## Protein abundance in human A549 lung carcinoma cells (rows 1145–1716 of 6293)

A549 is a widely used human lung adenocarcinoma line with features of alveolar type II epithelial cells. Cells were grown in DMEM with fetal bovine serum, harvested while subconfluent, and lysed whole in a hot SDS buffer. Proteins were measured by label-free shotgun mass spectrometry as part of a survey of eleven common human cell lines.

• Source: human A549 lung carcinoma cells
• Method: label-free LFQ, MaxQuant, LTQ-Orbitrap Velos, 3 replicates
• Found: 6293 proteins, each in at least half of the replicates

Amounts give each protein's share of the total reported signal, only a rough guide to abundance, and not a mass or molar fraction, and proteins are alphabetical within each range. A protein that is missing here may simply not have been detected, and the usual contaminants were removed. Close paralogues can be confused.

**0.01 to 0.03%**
• AATF
• ABCC2
• ABCC3
• ABCC4
• ABCF1
• ACAA2
• ACADSB
• ACBD3
• ACOT1
• ACOT7
• ACOX1
• ACTC1/ACTA1
• ADK
• ADSL
• AFDN
• AGL
• AHCTF1
• AIFM2
• AKAP9
• ALDOC
• ALG1
• ALG5
• ANKFY1
• ANKHD1
• ANXA7
• AP1B1
• AP2M1
• ARF4
• ARFIP1
• ARHGAP35
• ARPC4
• ASAH1
• ASCC3
• ATAD2
• ATG3
• ATP13A1
• ATP1B1
• ATP2B1
• ATP6V0D1
• ATP6V1C1
• ATXN10
• ATXN2L
• BAG2
• BAG6
• BAIAP2L1
• BCAT2
• BID
• BIRC6
• BLVRA
• BMS1
• BSG
• BYSL
• CA12
• CAT
• CCDC6
• CCS
• CD2AP
• CDC42
• CDC42BPA
• CDC73
• CENPF
• CERS2
• CHAF1A
• CHD1
• CHP1
• CIAPIN1
• CLASP2
• CLIC4
• CLPTM1
• CLPX
• CLTA
• CNBP
• CNN3
• COLGALT1
• COPS2
• COPS3
• CORO1B
• COX5A
• COX6B1
• CPD
• CPSF2
• CPSF7
• CPT1A
• CRKL
• CRTAP
• CSK
• CSRP2
• CSTF2
• CTNNBL1
• CTSB
• CTSC
• CUL1
• CUL4B
• CYB5R3
• CYP24A1
• CYRIB
• DAD1
• DAP3
• DCAF13
• DDRGK1
• DDT/DDTL
• DDX10
• DDX19A
• DDX27
• DDX42
• DDX47
• DDX54
• DECR1
• DHRS7
• DHX29
• DHX30
• DHX36
• DHX37
• DLAT
• DNAJA3
• DNAJB11
• DNM1
• DNTTIP2
• DSG2
• DST
• DYNC1LI2
• EBNA1BP2
• ECI2
• EDF1
• EEA1
• EEF1E1
• EFHD2
• EIF1AY
• EIF3G
• EIF3J
• EIF3K
• ELOC
• ELP1
• ENSA
• EPB41L1
• ERAP1
• ERLIN1
• ERP44
• ESYT2
• ETHE1
• EXOC4
• EXOC7
• EXOSC10
• FADS1
• FANCI
• FHOD1
• FKBP10
• FKBP2
• FLOT2
• FTH1
• FUBP3
• GADD45GIP1
• GALNT7
• GAPVD1
• GAR1
• GATD3
• GBA1
• GCLC
• GFUS
• GGCT
• GGH
• GNAI1
• GNAI2
• GNAI3
• GNAS
• GNL1
• GNL2
• GNPNAT1
• GOLGA4
• GPRC5A
• GRIPAP1
• GRPEL1
• GRWD1
• GSK3B
• GSN
• GTF3C1
• GTF3C5
• H1-0
• H1-10
• H3-7
• HAT1
• HDGFL2
• HELLS
• HERC4
• HEXB
• HEXIM1
• HGS
• HIBADH
• HK1
• HLTF
• HM13
• HMOX2
• HNRNPH2
• HNRNPLL
• HOOK3
• HPCAL1/HPCA
• HSP90AB4P
• HSPA14
• HSPA4L
• HTATSF1
• IK
• IL18
• IPO4
• IPO9
• IQGAP2
• ISOC1
• ITGA3
• JPT2
• KDM1A
• KIF11
• KIF23
• KIF4A
• KIFBP
• KLC1
• KPNA1
• KPNA3
• LACTB
• LAMC1
• LIG1
• LIMS1
• LMO7
• LPP
• LRBA
• LRRC40
• LRRC41
• LRRC47
• LRRFIP1
• LSM14A
• LUC7L3
• LYPLA1
• MAGED2
• MANF
• MAP2K2
• MAPK1
• MAPRE2
• MBOAT7
• MCCC2
• MEMO1
• MEPCE
• MESD
• METTL13
• MIA3
• MID1
• MIF
• MLEC
• MMS19
• MOGS
• MRE11
• MRPL12
• MRPL39
• MRPL44
• MRPL45
• MRPL49
• MRPS22
• MRPS35
• MRPS5
• MTA2
• MTHFD1L
• MTOR
• MTUS1
• MTX2
• MYDGF
• MYG1
• MYH14
• MYO15B
• MYO18A
• MYO5A
• NAA50
• NAE1
• NAGK
• NCEH1
• NCKAP1
• NCLN
• NDUFA8
• NDUFB10
• NDUFB6
• NDUFB8
• NDUFS6
• NDUFS8
• NECAP2
• NENF
• NGDN
• NHERF1
• NHERF2
• NHP2
• NLE1
• NLN
• NNT
• NOC4L
• NOL10
• NOL6
• NOLC1
• NOP14
• NOP16
• NOP2
• NPC2
• NPM3
• NRP1
• NSDHL
• NT5DC1
• NUCB2
• NUDT21
• NUFIP2
• NUP107
• NUP188
• NUP62
• NUTF2
• OCIAD1
• OCIAD2
• OGA
• OPA1
• OSBPL8
• P3H1
• PAFAH1B2
• PAIP1
• PAPOLA
• PARN
• PBDC1
• PCBD1
• PCK2
• PCMT1
• PCYT1A
• PCYT2
• PDCD5
• PDCL3
• PDE12
• PDHB
• PDS5A
• PDS5B
• PEA15
• PEPD
• PFKM
• PGLS
• PGM2L1
• PGRMC1
• PICALM
• PIGN
• PITPNA
• PLCG1
• PLIN3
• PLRG1
• PLS1
• PLXNB2
• PMM2
• PMPCA
• PMPCB
• PNN
• POLA1
• POLD1
• POLG
• POLR1C
• POP1
• PPA2
• PPIE
• PPIL4
• PPP1R7
• PPP3CA
• PPP4C
• PPP5C
• PPP6R3
• PPWD1
• PREPL
• PRKAA1
• PRKRA
• PRPF3
• PRPF4
• PRPS1
• PRRC1
• PSMB5
• PSMB7
• PSMD14
• PSMD4
• PSMD5
• PSMG1
• PSPC1
• PTCD1
• PTCD3
• PTGES2
• PTPN11
• PUM1
• PWP1
• PWP2
• RAB21
• RAB35
• RAB8A
• RAC1
• RAE1
• RAI14
• RANGAP1
• RAVER1
• RBM10
• RBM15
• RBM28
• RBM34
• RFC5
• RIC8A
• RIF1
• RNMT
• RO60
• RP11-101E13.2-007
• RPA3
• RPAP3
• RPL22
• RPL28
• RPL36
• RPL36A
• RPL7L1
• RPRD2
• RPS20
• RPS25
• RPS27L/RPS27
• RRS1
• S100A13
• SACM1L
• SARS1
• SART3
• SBDS
• SCCPDH
• SCFD1
• SCRIB
• SCYL1
• SDF4
• SDHB
• SEC13
• SEC16A
• SEC23B
• SEC61B
• SEC63
• SEPHS1
• SEPTIN6
• SERPINB9
• SETD3
• SF3B4
• SFXN3
• SGPL1
• SGTA
• SHMT1
• SLC33A1
• SLC4A2
• SLIRP
• SLK
• SMARCA1
• SMARCA4
• SMARCC1
• SMU1
• SNRNP40
• SNRPA
• SNRPA1
• SNRPD3
• SNRPF
• SNX1
• SNX2
• SNX3
• SNX5
• SOD2
• SQSTM1
• SRC
• SRRM2
• SRSF11
• SRSF3
• SRSF9
• STAG2
• STAU1
• STIM1
• SYMPK
• SYNE1
• SYNE2
• TASOR
• TATDN1
• TBC1D15
• TBL2
• TCOF1
• TEX10
• TFAM
• TFG
• THOC1
• THOC3
• THOC5
• TIAL1
• TIMM23B/TIMM23
• TIMM50
• TIMM8A
• TIPRL
• TKFC
• TM9SF1
• TM9SF2
• TM9SF3
• TMED2
• TMED5
• TMED7/TICAM2
• TMX1
• TNFAIP2
• TNKS1BP1
• TOR1AIP1
• TOR1AIP2
• TP53BP1
• TP53I3
• TPD52
• TPP1
• TPX2
• TRA2A
• TRAM1
• TRIM16
• TRIP11
• TRRAP
• TSN
• TSR1
• TUBA1C
• TUBGCP2
• TXLNA
• U2SURP
• UBE2M
• UBE2O
• UBE3C
• UFSP2
• USO1
• USP10
• USP15
• USP28
• USP39
• UTP14A
• UTP15
• UTP18
• UTP4
• VAPB
• VAT1
• VPS16
• VPS29
• VTA1
• WASHC4
• WASHC5
• WDR36
• WDR43
• WDR5
• XPOT
• YARS2
• YME1L1
• ZNF207
• ZNF638
• ZYX

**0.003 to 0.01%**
• ACAD9
• AP3B1
• ATL2
• ATP1B3
• CARM1
• CDC37
• CFL2
• CMPK1
• COX20
• EPS15L1
• FTO
• GALE
• ITGB4
• LSS
• MAK16
• MRPL47
• NRBP1
• NUP88
• PACSIN2
• PRKAR1A
• PSMB2
• RCN2
• RNF40
• SCARB2
• SHTN1
• SIN3A
• SLC25A1
• SYNJ2BP
• TES
• THUMPD1
• TUBB4A
• UQCRB